## Mus musculus Vacuolar protein sorting-associated protein 26C (Vps26c) [O35075]

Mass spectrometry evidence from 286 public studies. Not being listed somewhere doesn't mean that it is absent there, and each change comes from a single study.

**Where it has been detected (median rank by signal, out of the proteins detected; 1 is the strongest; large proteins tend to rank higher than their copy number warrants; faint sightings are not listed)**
* peritoneal macrophages — #1500 of 6800 (1 study)
* mini-oocytes — #1400 of 6000 (1 study)
* preosteoclasts — #1400 of 5600 (1 study)
* cultured microglia — #1700 of 7000 (1 study)
* microglia — #1700 of 6000 (9 studies, middle half 1500 to 2900)
* calvarial osteoblasts — #1700 of 4800 (1 study)
* spinal cord macrophages — #2200 of 8400 (1 study)
* nucleus pulposus — #1700 of 4300 (1 study)
* bone marrow-derived macrophages — #2000 of 6100 (9 studies, middle half 1400 to 2200)
* BV-2 cells — #2200 of 6000 (3 studies, 1200 to 3500)
* liver-recruited macrophages — #1900 of 4600 (1 study)
* spinal cord stem cell cultures — #2500 of 7700 (1 study)
* liver sinusoidal endothelial cells — #2300 of 6500 (1 study)
* pancreatic islets — #2600 of 8400 (3 studies, 2500 to 3500)
* iKras PDAC cells — #2100 of 5100 (1 study)
* thoracic aorta — #2600 of 7900 (1 study)
* bEnd.3 cells — #2100 of 5300 (2 studies, 1600 to 2700)
* visceral adipose tissue — #2800 of 8700 (1 study)
* subcutaneous adipose tissue — #2800 of 8700 (1 study)
* colon — #2800 of 8800 (3 studies, 2500 to 4900)
* round spermatids — #2200 of 5200 (1 study)
* 3T3-L1 adipocytes — #1700 of 3000 (1 study)
* dorsal root ganglion — #2900 of 8800 (2 studies, 2700 to 3200)
* Hoxb8-derived macrophages — #2200 of 5100 (2 studies, 2100 to 2400)
* brain endothelial cells — #2400 of 5500 (3 studies, 1800 to 2600)
* striatum — #2600 of 6500 (3 studies, 1600 to 5800)
* podocytes — #2400 of 5500 (2 studies, 2300 to 2400)
* nucleus accumbens — #2400 of 5400 (1 study)
* astrocytes — #2700 of 6800 (2 studies, 1300 to 4100)
* kidney glomerulus — #3100 of 8800 (1 study)
* small intestine — #2700 of 6900 (1 study)
* tenocytes — #2600 of 6200 (1 study)
* liver endothelial cells — #2100 of 4100 (1 study)
* mIMCD3 cells — #2500 of 5400 (1 study)
* blood myeloid cells — #2600 of 6000 (1 study)
* paw skin — #2800 of 6900 (2 studies, 2500 to 3100)
* bone marrow-derived dendritic cells — #1900 of 3200 (1 study)
* immortalized bone marrow-derived macrophages — #2500 of 5400 (2 studies, 2300 to 2700)
* primary neurons — #3300 of 9200 (1 study)
* midbrain — #2500 of 5100 (1 study)
* skeletal muscle — #3000 of 7500 (2 studies, 1600 to 4500)
* alveolar macrophages — #2200 of 4000 (1 study)
* macrophages — #2600 of 5500 (2 studies, 2200 to 3000)
* forebrain excitatory neurons — #2400 of 4700 (1 study)
* glomerular endothelial cells — #2300 of 4000 (1 study)
* cerebellum — #2900 of 6700 (4 studies, 1800 to 4300)
* lung neutrophils — #2200 of 3800 (1 study)
* N9 microglia — #2900 of 6300 (1 study)
* peritoneal exudate cells — #2500 of 4700 (1 study)
* NCU10K cells — #2200 of 3600 (1 study)
* IMG microglial cells — #3200 of 7700 (2 studies, 2800 to 3600)
* glomeruli — #3600 of 9700 (1 study)
* reprogrammed hepatocytes — #2300 of 3800 (1 study)
* pericytes — #2600 of 5000 (1 study)
* C2C12 cells — #2900 of 6100 (2 studies, 2400 to 3400)
* muscle stem cells — #3100 of 6900 (1 study)
* brown adipose tissue — #2900 of 6100 (3 studies, 2900 to 3700)
* embryonic fibroblasts — #3100 of 6700 (15 studies, middle half 2600 to 3400)
* hippocampus — #2900 of 5800 (11 studies, middle half 2400 to 3700)
* sciatic nerve — #3200 of 7000 (3 studies, 2700 to 3600)
* activated B cells — #3400 of 7800 (2 studies, 2700 to 4100)
* hippocampal neurons — #3300 of 7300 (2 studies, 2600 to 4000)
* subcutaneous white adipose tissue — #3200 of 6900 (2 studies, 2400 to 4100)
* RAW264.7 cells — #2800 of 5300 (3 studies, 2600 to 3000)
* stomach — #3500 of 8000 (2 studies, 2900 to 4200)
* distal colon — #3100 of 6000 (1 study)
* lung — #3300 of 6800 (8 studies, middle half 2900 to 3600)
* naive CD4+ T cells — #2700 of 4500 (1 study)
* gonadal white adipocytes — #3500 of 7600 (1 study)
* splenic red pulp macrophages — #3300 of 6400 (1 study)
* peritoneal mast cells — #2800 of 4700 (1 study)
* cancer-associated fibroblasts — #3000 of 5500 (1 study)
* embryo — #3100 of 5700 (1 study)
* mesangial cells — #2400 of 3500 (1 study)
* spleen — #3600 of 7800 (8 studies, middle half 3300 to 4200)
* CD4+ T cells — #3400 of 6600 (4 studies, 2400 to 4700)
* B16-F10 cells — #3600 of 7400 (1 study)
* skin fibroblasts — #3100 of 5400 (1 study)
* bone marrow neutrophils — #2700 of 4000 (3 studies, 2300 to 2700)
* blood progenitor cells — #3900 of 8300 (1 study)
* brain — #3400 of 6300 (18 studies, middle half 2500 to 4100)
* embryonic stem cells — #3300 of 6000 (8 studies, middle half 3100 to 4300)
* NIH-3T3 cells — #3300 of 5800 (4 studies, 2300 to 4600)
* kidney — #3500 of 6600 (12 studies, middle half 2900 to 3800)
* AML12 cells — #3300 of 5800 (2 studies, 2800 to 3700)
* ileum — #3400 of 6100 (1 study)
* CGR8 cells — #3300 of 6000 (1 study)
* glomerulus — #3100 of 5300 (2 studies, 2700 to 3600)
* cortical astrocytes — #3500 of 6500 (1 study)
* liver — #3300 of 5800 (38 studies, middle half 2700 to 3800)
* cortical neurons — #3100 of 5100 (2 studies, 2000 to 4200)
* B cells — #3600 of 6800 (2 studies, 3100 to 4100)
* thymus — #3900 of 7900 (2 studies, 3600 to 4200)
* heart — #2800 of 4200 (5 studies, 2100 to 4200)
* γδT17 cells — #3400 of 6100 (1 study)
* pancreas — #3800 of 7400 (2 studies, 3200 to 4400)
* hypothalamus — #3500 of 6600 (2 studies, 3000 to 4100)
* proximal colon — #3400 of 5900 (1 study)
* cytotoxic T cells — #3600 of 6700 (4 studies, 3200 to 4300)
* jejunum — #3900 of 7600 (2 studies, 3600 to 4200)
* MutuDC cells — #3600 of 6400 (1 study)
* intestinal epithelial cells — #3900 of 7300 (1 study)
* colon epithelial cells — #3100 of 4700 (1 study)
* pancreatic cancer organoids — #3300 of 5100 (1 study)
* fibroblasts — #3700 of 6400 (2 studies, 3000 to 4300)
* cerebral cortex — #3800 of 6700 (4 studies, 3300 to 4200)
* spleen B cells — #3500 of 5900 (2 studies, 3100 to 4000)
* ovary — #4100 of 7900 (1 study)
* epididymal white adipose tissue — #3200 of 4800 (3 studies, 2700 to 4300)
* B16 cells — #3500 of 5600 (1 study)
* retinal progenitor cells — #3200 of 4700 (1 study)
* right ventricle — #3300 of 5100 (1 study)
* cortical GFP-negative cells — #3200 of 4700 (1 study)
* embryonic cerebral cortex — #3700 of 6200 (2 studies, 3100 to 4200)
* pancreatic cancer cells — #4000 of 7100 (1 study)
* CD8+ T cells — #4000 of 7000 (8 studies, middle half 3200 to 4300)
* hematopoietic progenitor cells — #3900 of 6600 (1 study)
* immortalized macrophages — #3300 of 4900 (1 study)
* left atrium — #3600 of 5500 (1 study)
* AML cells — #3600 of 5600 (1 study)
* cardiac outflow tract — #3800 of 6200 (1 study)
* somites — #4300 of 7500 (1 study)
* thalamus — #4600 of 8800 (1 study)
* T cells — #4300 of 7400 (1 study)
* J774A.1 cells — #3800 of 5900 (1 study)
* posterior presomitic mesoderm — #4300 of 7400 (1 study)
* lung fibroblasts — #4200 of 7100 (1 study)
* head — #3800 of 5800 (1 study)
* right atrium — #3700 of 5500 (2 studies, 3600 to 3800)
* testis — #4600 of 8400 (3 studies, 4200 to 4900)
* anterior presomitic mesoderm — #4400 of 7500 (1 study)
* prefrontal cortex — #4100 of 6300 (2 studies)
* kidney tubules — #4200 of 6600 (1 study)
* ML-1 cells — #4500 of 7100 (1 study)
* primary myoblasts — #4200 of 6000 (1 study)
* intestine — #4900 of 7800 (2 studies, 4800 to 4900)
* large intestine — #4700 of 7300 (1 study)
* MIN6 cells — #5100 of 8300 (1 study)
* spermatogonia — #4800 of 7300 (1 study)
* retina — #4900 of 7500 (2 studies, 4600 to 5300)
* Th2 cells — #4800 of 7100 (1 study)
* Hepa 1-6 cells — #5200 of 7800 (1 study)
* forebrain — #5200 of 7600 (1 study)

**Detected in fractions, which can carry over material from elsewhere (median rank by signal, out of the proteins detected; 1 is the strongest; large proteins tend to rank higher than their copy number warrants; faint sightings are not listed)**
* B16-F10 cells, protein aggregates — #390 of 1400 (1 study)
* bone marrow, membranes — #2600 of 8900 (1 study)

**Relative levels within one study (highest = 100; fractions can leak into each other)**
* cultured microglia 100, BV-2 cells 62, microglia 37
* fractions of neural stem cells: cytosol 100, whole 79, nucleus 25

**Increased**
* day 3 vs day 0 of reprogramming, CYLD-deficient [mouse embryonic fibroblasts and early iPSC colonies during reprogramming with Yamanaka factors]: 1.6x (n=3)
* medium from Atg7 knockout adipocytes vs medium from wild type adipocytes, both on high-fat diet [medium conditioned for 24 h by gonadal white adipose tissue adipocytes from high-fat-diet-fed mice]: 1.7x (n=4)
* heterozygous Chchd10 mutant knock-in vs wild type [heart tissue of mice]: 1.4x (n=4)
* IgE, IL-4 and IL-33 vs untreated [cultured primary mouse mast cells]: 1.9x (n=4)
* valinomycin vs vehicle [mouse NIH-3T3 fibroblasts]: quantified only in Valinomycin (n=3)

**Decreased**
* activated vs naive [primary B cells from mouse lymph nodes]: 1.6x (n=3)
* LPS and IL-4 (24 h) vs naive [CD19+ B cells sorted from lymph nodes of adult C57BL/6 mice]: 1.6x (n=3)
* anti-CD40 (40 h) vs naive [B cells purified from lymph nodes of adult C57BL/6 mice]: 1.8x (n=3)
* anti-CD40 + IL-4 (40 h) vs naive [B cells purified from lymph nodes of adult C57BL/6 mice]: 2.2x (n=3)
* anti-IgM (40 h) vs naive [B cells purified from lymph nodes of adult C57BL/6 mice]: 2.2x (n=3)
* anti-IgM + anti-CD40 (40 h) vs naive [B cells purified from lymph nodes of adult C57BL/6 mice]: 2.4x (n=3); this study has 2 more such comparisons
* wild-type C. rodentium-attached cells (6 dpi) vs uninfected [EpCAM+ colonic epithelial cells sorted from distal colon of C57BL/6 mice]: 2.5x (n=3)
* CRM12 C. rodentium-attached cells (6 dpi) vs uninfected [EpCAM+ colonic epithelial cells sorted from distal colon of C57BL/6 mice]: 2.5x (n=3)
* 48 h of epiblast-like cell induction vs untreated [mouse embryonic stem cells (E14TG2a) differentiated towards epiblast-like cells]: 2.3x (n=4)
* 72 h of epiblast-like cell induction vs untreated [mouse embryonic stem cells (E14TG2a) differentiated towards epiblast-like cells]: 1.6x (n=4)
* serum/LIF steady state vs 2iL ground state [mouse E14Tg2a embryonic stem cells]: 1.7x (n=3)
* LPS (24 h) vs untreated, in MARCKS knockout cells [immortalized mouse macrophages with CRISPR MARCKS knockout]: 2.5x (n=3)
* wild-type Citrobacter rodentium infection vs uninfected [intestinal epithelial cells isolated from the colon of mice]: 1.4x (n=2)
* postnatal day 15 vs day 10 [oocytes isolated from mouse ovaries]: 4.2x (n=6)
* siRNA knockdown vs negative control siRNA [cultured NG2-positive pericytes from mouse skin]: 1.5x (n=3)

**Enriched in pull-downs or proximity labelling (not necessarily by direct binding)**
* Advillin-Cre TurboID vs Cre-negative control, both given biotin water [streptavidin pull-downs from L3-L5 dorsal root ganglia of adult mice fed biotin water]: quantified only in TurboID neurons (n=8)

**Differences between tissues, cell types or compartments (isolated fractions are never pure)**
* MoVes vs small EVs [extracellular vesicles from mouse 4T1 breast cancer cells]: 2.4x higher (n=3)
* kidney vs liver, ZT4 [Mus musculus nuclear extract]: 1.6x higher (n=3)
* nucleus vs whole cell input [mouse neural stem cells]: 3x lower (n=4)
* nucleus vs cytosol [mouse neural stem cells]: 4.1x lower (n=4)